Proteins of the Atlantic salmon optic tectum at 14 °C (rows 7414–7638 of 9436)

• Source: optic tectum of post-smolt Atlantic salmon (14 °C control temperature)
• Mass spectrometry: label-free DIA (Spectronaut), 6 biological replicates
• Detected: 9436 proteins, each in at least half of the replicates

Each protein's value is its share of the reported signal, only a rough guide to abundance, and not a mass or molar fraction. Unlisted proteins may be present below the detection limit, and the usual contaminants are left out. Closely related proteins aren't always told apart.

rank,gene,protein,amount (ppm),detected_in
7414,LOC106569180,Oxysterol-binding protein,6.1,6/6
7415,bbs7,Bardet-Biedl syndrome 7 protein homolog,6.1,5/6
7416,LOC106569924,Metastasis suppressor protein 1-like isoform X1,6.1,6/6
7417,LOC106579102,G protein-activated inward rectifier potassium channel 1,6.1,3/6
7418,LOC106605214,BCL2-associated athanogene 6,6.1,6/6
7419,LOC106613910,Probable voltage-dependent R-type calcium channel subunit alpha-1E isoform X1,6.1,6/6
7420,slc39a10,Zinc transporter ZIP10 isoform X1,6.1,6/6
7421,LOC106607896,WD repeat-containing protein 26-like isoform X1,6,6/6
7422,LOC106578613,HECT-type E3 ubiquitin transferase,6,6/6
7423,cmtr1,Cap-specific mRNA (nucleoside-2'-O-)-methyltransferase 1,6,6/6
7424,LOC106560732,"Membrane-associated guanylate kinase, WW and PDZ domain-containing protein 2-like isoform X1",6,6/6
7425,LOC106589436,MICAL-like protein 1 isoform X1,6,6/6
7426,LOC106608066,Phosphoinositide phospholipase C,6,6/6
7427,LOC106564838,Inositol polyphosphate 5-phosphatase K-like,6,6/6
7428,LOC106610138,Ena/VASP-like protein isoform X1,6,6/6
7429,LOC106599673,Oxysterol-binding protein,6,6/6
7430,LOC106563019,Tenascin-like isoform X1,6,6/6
7431,scamp1,Secretory carrier-associated membrane protein,6,6/6
7432,LOC106575549,Uncharacterized protein LOC106575549 isoform X1,6,6/6
7433,wipf2,WAS/WASL-interacting protein family member 2,6,6/6
7434,LOC106572161,Kazrin-like isoform X1,6,6/6
7435,LOC106595658,Kalirin-like,6,6/6
7436,LOC106575380,"D-2-hydroxyglutarate dehydrogenase, mitochondrial-like isoform X1",6,6/6
7437,nck2,Cytoplasmic protein,6,6/6
7438,EXOS7,Exosome complex exonuclease RRP42,6,6/6
7439,LOC106579947,Translational activator GCN1-like,6,6/6
7440,LOC106588690,Triple functional domain protein-like isoform X1,6,5/6
7441,LOC106582271,Pre-mRNA-splicing factor CWC22 homolog,6,6/6
7442,LOC106565653,Protein PRRC2B-like isoform X1,6,6/6
7443,LOC106601252,Histone deacetylase,6,6/6
7444,LOC106567734,Junctional adhesion molecule C-like,6,6/6
7445,astn1,Astrotactin-1 isoform X1,6,6/6
7446,LOC106601086,E3 ubiquitin-protein ligase,6,6/6
7447,cnot8,poly(A)-specific ribonuclease,6,6/6
7448,fstl1,Follistatin-related protein 1,6,3/6
7449,LOC106611828,Protocadherin alpha-C2-like,6,6/6
7450,LOC106612687,Calpain small subunit 1-like,6,6/6
7451,ciao1a,Probable cytosolic iron-sulfur protein assembly protein ciao1-A,6,6/6
7452,LOC106580442,Ras association domain-containing protein 2-like isoform X1,6,6/6
7453,eftud1,Elongation factor Tu GTP-binding domain-containing protein 1,6,6/6
7454,LOC106587321,DNA-directed RNA polymerase II subunit GRINL1A,6,6/6
7455,LOC106587491,"Centriole, cilia and spindle-associated protein-like",6,6/6
7456,myo6,Unconventional myosin-VI,6,6/6
7457,mettl3,N6-adenosine-methyltransferase 70 kDa subunit,6,6/6
7458,LOC106581920,Ras-related protein Rab-9A-like,6,6/6
7459,CWC15,CWC15 homolog,6,6/6
7460,LOC106563232,Erythrocyte band 7 integral membrane protein-like,6,6/6
7461,LOC106592565,Voltage-dependent P/Q-type calcium channel subunit alpha-1A-like,6,6/6
7462,LOC106566013,diphosphoinositol-polyphosphate diphosphatase,6,6/6
7463,VASP,Vasodilator-stimulated phosphoprotein,6,5/6
7464,LOC106575909,Cullin-4A-like,6,6/6
7465,LOC106563131,"alpha-1,2-Mannosidase",5.9,4/6
7466,smad5,Mothers against decapentaplegic homolog,5.9,6/6
7467,LOC106584988,Squamous cell carcinoma antigen recognized by T-cells 3-like isoform X1,5.9,6/6
7468,LOC106578844,RPE-retinal G protein-coupled receptor-like,5.9,6/6
7469,LOC106612606,Serine/arginine-rich splicing factor 7-like isoform X2,5.9,6/6
7470,LOC106608403,High mobility group protein B2-like,5.9,6/6
7471,LOC106612637,non-specific serine/threonine protein kinase,5.9,6/6
7472,LOC106583349,Protein canopy homolog 2-like,5.9,5/6
7473,LOC106574056,Calcium/calmodulin-dependent protein kinase type IV-like,5.9,6/6
7474,LOC106591124,Histone deacetylase 4-like isoform X1,5.9,6/6
7475,LOC106601997,Oxidoreductase GLYR1 isoform X1,5.9,6/6
7476,tbc1d19,TBC1 domain family member 19,5.9,6/6
7477,LOC106573925,Beta-chimaerin-like,5.9,6/6
7478,LOC106570686,SH3 domain-binding protein 5,5.9,6/6
7479,LOC106560911,Ubiquinone biosynthesis protein,5.9,6/6
7480,LOC100500786,Arginase,5.9,6/6
7481,alg1,Chitobiosyldiphosphodolichol beta-mannosyltransferase isoform X1,5.9,4/6
7482,LOC106606607,Nuclear pore complex protein Nup85,5.9,6/6
7483,dhx29,ATP-dependent RNA helicase DHX29,5.9,6/6
7484,LOC106571559,non-specific serine/threonine protein kinase,5.9,6/6
7485,CJ088,C10orf88 homolog,5.9,6/6
7486,ctcf,Transcriptional repressor CTCF isoform X1,5.9,6/6
7487,LOC106572974,CaM kinase-like vesicle-associated protein,5.9,6/6
7488,LOC106591944,Secretogranin-2-like,5.9,6/6
7489,LOC106608366,Neuroblastoma-amplified sequence-like,5.9,6/6
7490,LOC106606469,Arf-GAP with dual PH domain-containing protein 1-like,5.9,5/6
7491,sorbs2,Sorbin and SH3 domain-containing protein 2 isoform X1,5.9,5/6
7492,LOC106589263,PH and SEC7 domain-containing protein 1-like isoform X1,5.9,5/6
7493,tatdn1,Deoxyribonuclease TATDN1 isoform X1,5.9,6/6
7494,LOC106584496,Fibulin-1,5.9,5/6
7495,LOC106562110,Alpha-parvin-like,5.9,6/6
7496,LOC106582281,Sorting nexin-4-like isoform X1,5.9,4/6
7497,CI078,C9orf78,5.9,5/6
7498,wdfy3,WD repeat and FYVE domain-containing protein 3,5.9,6/6
7499,LOC106609143,Ragulator complex protein LAMTOR4,5.9,6/6
7500,LOC106569745,RING-type E3 ubiquitin transferase,5.9,6/6
7501,COG6,Conserved oligomeric Golgi complex subunit 6,5.9,6/6
7502,APRIN,Androgen-induced proliferation inhibitor,5.9,6/6
7503,LOC106592481,Sister chromatid cohesion protein PDS5 homolog A-like,5.9,6/6
7504,MIME,Mimecan,5.9,4/6
7505,CO6,Complement component C6,5.9,5/6
7506,LOC106568713,Translocation protein SEC62,5.9,6/6
7507,LOC106607584,Serine/threonine protein phosphatase 2A regulatory subunit,5.9,6/6
7508,PPIL3,Peptidyl-prolyl cis-trans isomerase,5.9,6/6
7509,plod1,procollagen-lysine 5-dioxygenase,5.9,6/6
7510,LOC106608153,Signal-induced proliferation-associated 1-like protein 1,5.9,6/6
7511,LOC106562540,Myelin expression factor 2-like isoform X1,5.9,6/6
7512,LOC106584009,Myomegalin-like isoform X1,5.9,6/6
7513,LOC106607635,Serine/threonine-protein phosphatase 4 regulatory subunit 3-like isoform X1,5.9,6/6
7514,LOC106589988,Cofilin-2-like,5.8,6/6
7515,MPRD,Cation-dependent mannose-6-phosphate receptor,5.8,6/6
7516,nelfe,Negative elongation factor E,5.8,6/6
7517,LOC106566345,Methyl-CpG-binding protein 2-like,5.8,6/6
7518,LOC106590349,Uncharacterized protein LOC106590349,5.8,3/6
7519,bod1l1,Biorientation of chromosomes in cell division protein 1-like 1,5.8,5/6
7520,LOC106608299,"Dihydrolipoyllysine-residue succinyltransferase component of 2-oxoglutarate dehydrogenase complex, mitochondrial",5.8,6/6
7521,LOC106563497,Protein phosphatase 1 regulatory subunit 14B-like,5.8,6/6
7522,LOC106590562,Complement C3-like,5.8,6/6
7523,LOC106568459,UV excision repair protein RAD23,5.8,6/6
7524,hddc2,5'-deoxynucleotidase HDDC2,5.8,6/6
7525,igf1r,Tyrosine-protein kinase receptor,5.8,5/6
7526,LOC106562529,Tumor necrosis factor alpha-induced protein 8-like protein 3,5.8,6/6
7527,LOC106595400,Protein NLRC3-like,5.8,4/6
7528,NEUM,Neuromodulin,5.8,6/6
7529,LOC106610747,Nuclear receptor-binding protein-like isoform X1,5.8,6/6
7530,AGT2,"Alanine--glyoxylate aminotransferase 2, mitochondrial",5.8,6/6
7531,LOC106579292,"Acyl-CoA synthetase family member 2, mitochondrial-like isoform X1",5.8,6/6
7532,mic1,MIC1 protein isoform X1,5.8,6/6
7533,itgb4,Integrin beta,5.8,6/6
7534,LOC106591182,HEAT repeat-containing protein 5B-like isoform X1,5.8,6/6
7535,mta1,Metastasis-associated protein MTA1,5.8,6/6
7536,LOC106583882,26S proteasome non-ATPase regulatory subunit 11-like isoform X1,5.8,6/6
7537,frmd4b,FERM domain-containing protein 4B isoform X1,5.8,6/6
7538,pon2,Paraoxonase,5.8,6/6
7539,LOC106596771,protein-tyrosine-phosphatase,5.8,6/6
7540,LOC106601094,Protein shisa-9B-like isoform X1,5.8,6/6
7541,Ef-1g,Elongation factor 1 gamma,5.8,6/6
7542,pbx3,Pre-B-cell leukemia transcription factor 3 isoform X1,5.8,6/6
7543,LOC106612137,RING-type E3 ubiquitin transferase,5.8,6/6
7544,LOC106594890,Vacuolar protein sorting-associated protein 8 homolog,5.8,6/6
7545,LOC106567221,Translation initiation factor IF-2-like,5.8,6/6
7546,LOC106582664,Kinesin heavy chain isoform 5A-like,5.8,4/6
7547,vti1b,Vesicle transport through interaction with t-SNAREs homolog 1B,5.8,5/6
7548,LOC106578016,Kinesin light chain,5.8,4/6
7549,LOC100195747,Dystrobrevin,5.8,6/6
7550,LOC106566786,RBR-type E3 ubiquitin transferase,5.8,6/6
7551,LOC106581185,Dynactin subunit 3-like,5.8,6/6
7552,LOC106583263,Threonylcarbamoyl-AMP synthase,5.8,6/6
7553,LOC106573398,Complement C4-B,5.8,6/6
7554,th1l,Negative elongation factor C/D isoform X2,5.7,6/6
7555,zfr,Zinc finger RNA-binding protein isoform X1,5.7,6/6
7556,LOC106612088,EH domain-containing protein 1-like,5.7,6/6
7557,LOC106602883,Ubiquitin-associated and SH3 domain-containing protein B-like isoform X1,5.7,6/6
7558,LOC106577584,DENN domain-containing protein 4C-like isoform X1,5.7,6/6
7559,LOC106595774,Protein kinase C-like 2,5.7,6/6
7560,LOC106563530,Anoctamin,5.7,6/6
7561,LOC106572227,Protein-L-isoaspartate O-methyltransferase domain-containing protein 2-like,5.7,6/6
7562,hgd,"Homogentisate 1,2-dioxygenase",5.7,6/6
7563,LOC106604865,Serine/threonine-protein phosphatase 2A 55 kDa regulatory subunit B,5.7,6/6
7564,LOC106582386,N-myc-interactor-like,5.7,5/6
7565,vps50,Syndetin isoform X1,5.7,6/6
7566,brd8,Bromodomain-containing protein 8 isoform X1,5.7,5/6
7567,LOC106566645,"Membrane-associated guanylate kinase, WW and PDZ domain-containing protein 1-like isoform X1",5.7,6/6
7568,LOC106588550,Rho guanine nucleotide exchange factor 2-like isoform X1,5.7,6/6
7569,pex3,Peroxisomal assembly protein PEX3,5.7,6/6
7570,LOC106601210,Heme-binding protein 1-like,5.7,6/6
7571,LOC106577754,Annexin A7-like,5.7,6/6
7572,LOC106580371,Rho guanine nucleotide exchange factor 2-like isoform X1,5.7,6/6
7573,LOC106578047,Phosphatidylinositol-binding clathrin assembly protein-like isoform X1,5.7,6/6
7574,LOC106602566,Pleiotropic regulator 1-like,5.7,6/6
7575,LOC106572896,AMP deaminase,5.7,6/6
7576,tamm41,"Phosphatidate cytidylyltransferase, mitochondrial",5.7,6/6
7577,LOC106572178,Polypeptide N-acetylgalactosaminyltransferase 16-like,5.7,6/6
7578,LOC106611633,Protein transport protein Sec24B-like isoform X1,5.7,6/6
7579,CD68,Macrosialin,5.7,6/6
7580,ppp4r4,Serine/threonine-protein phosphatase 4 regulatory subunit 4 isoform X1,5.7,6/6
7581,LOC106604953,Histone deacetylase,5.7,6/6
7582,LOC106604750,Ensconsin-like isoform X1,5.7,6/6
7583,LOC106579097,MAGUK p55 subfamily member 3-like isoform X1,5.7,6/6
7584,LOC106578494,Holocytochrome c-type synthase,5.7,6/6
7585,LOC106595682,Rho guanine nucleotide exchange factor 7-like,5.7,6/6
7586,msh6,DNA mismatch repair protein,5.7,5/6
7587,LOC106586912,Integrin alpha-V-like,5.7,4/6
7588,LOC106575915,Zinc finger CCCH domain-containing protein 13-like isoform X4,5.7,6/6
7589,LOC106611958,Mucin-2-like,5.7,6/6
7590,LOC106578509,Glycogen debranching enzyme,5.7,6/6
7591,AIF1,Allograft inflammatory factor 1,5.7,5/6
7592,LOC106570443,Chloride channel CLIC-like protein 1,5.7,6/6
7593,LOC106605411,non-specific serine/threonine protein kinase,5.7,6/6
7594,LOC106600788,Rho GTPase-activating protein 23-like isoform X1,5.7,6/6
7595,ubap2l,Ubiquitin-associated protein 2-like isoform X6,5.7,6/6
7596,LOC106561290,Myb/SANT-like DNA-binding domain-containing protein,5.7,6/6
7597,LOC106590688,Cytoplasmic protein,5.6,6/6
7598,LOC106578703,Tyrosine-protein kinase,5.6,6/6
7599,LOC106577864,Chloride channel protein,5.6,6/6
7600,syne1,Nesprin-1 isoform X1,5.6,6/6
7601,LOC106587980,Casein kinase II subunit alpha'-like,5.6,6/6
7602,LOC106611792,Ankyrin repeat domain-containing protein 13D-like isoform X1,5.6,6/6
7603,LOC106568900,Lipid phosphate phosphatase-related protein type 4-like isoform X1,5.6,6/6
7604,LOC106566693,Guanine nucleotide-binding protein G(S) subunit alpha-like,5.6,6/6
7605,LOC106571331,Mitogen-activated protein kinase kinase kinase 7,5.6,6/6
7606,LOC106561939,CUGBP Elav-like family member 1 isoform X1,5.6,6/6
7607,st14,Suppressor of tumorigenicity 14 protein,5.6,3/6
7608,RFC5,Replication factor C subunit 5,5.6,6/6
7609,LOC106575166,"RNA-binding motif, single-stranded-interacting protein 1-like isoform X1",5.6,5/6
7610,LOC106565385,Protein unc-119 homolog B-like,5.6,5/6
7611,LOC106595429,Cdc42-interacting protein 4 homolog isoform X1,5.6,6/6
7612,LOC106569880,Integrator complex subunit 3-like isoform X1,5.6,6/6
7613,LOC106611711,Cleavage stimulation factor subunit 2-like isoform X1,5.6,6/6
7614,LOC106586530,E3 SUMO-protein ligase RanBP2-like isoform X1,5.6,6/6
7615,LOC106565814,"6-phosphofructo-2-kinase/fructose-2, 6-bisphosphatase 4-like isoform X2",5.6,6/6
7616,LOC106591203,Protein tyrosine phosphatase type IVA 3-like,5.6,6/6
7617,WDR57,U5 small nuclear ribonucleoprotein 40 kDa protein-like,5.6,6/6
7618,LOC106575866,Gamma-crystallin M2-like,5.6,5/6
7619,LOC106574492,inositol-3-phosphate synthase,5.6,6/6
7620,KTI12,KTI12 homolog,5.6,6/6
7621,tut1,Speckle targeted PIP5K1A-regulated poly(A) polymerase,5.6,6/6
7622,LOC106602331,Acidic leucine-rich nuclear phosphoprotein 32 family member,5.6,5/6
7623,f9,Coagulation factor IX,5.6,4/6
7624,kiaa1191,Putative monooxygenase p33MONOX,5.6,6/6
7625,LOC106566979,Copine-9-like isoform X1,5.6,6/6
7626,LOC106568185,PDZ and LIM domain protein 5-like isoform X1,5.6,6/6
7627,3HAO,"3-hydroxyanthranilate 3,4-dioxygenase",5.6,6/6
7628,ZADH1,Prostaglandin reductase 2,5.6,6/6
7629,zn576,Zinc finger protein 576 isoform X1,5.6,6/6
7630,LOC106597902,Collagen alpha-1(VIII) chain-like,5.6,5/6
7631,rbks,Ribokinase,5.6,6/6
7632,LOC106569800,Golgi reassembly-stacking protein 1-like isoform X1,5.6,6/6
7633,fen1,Flap endonuclease 1,5.6,4/6
7634,LOC106580463,Ankyrin repeat and LEM domain-containing protein 2-like,5.6,3/6
7635,LOC106562348,Serine/threonine-protein kinase ULK3,5.5,6/6
7636,LOC106610690,Sorting nexin-14-like isoform X1,5.5,6/6
7637,LOC106567678,PRKR-interacting protein 1 homolog,5.5,6/6
7638,marh5,E3 ubiquitin-protein ligase MARCH5 isoform X1,5.5,6/6